**vsp-3 – Vacuolar-sorting protein snf7, Neurospora crassa**

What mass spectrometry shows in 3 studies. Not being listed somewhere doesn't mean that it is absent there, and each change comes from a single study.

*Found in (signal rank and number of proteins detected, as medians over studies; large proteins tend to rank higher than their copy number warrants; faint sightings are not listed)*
  conidia [#1100 of 3600 (1 study)]
  mycelium [#1500 of 3600 (1 study)]
  cultured cells [#1400 of 3200 (2 studies, 1400 to 1500)]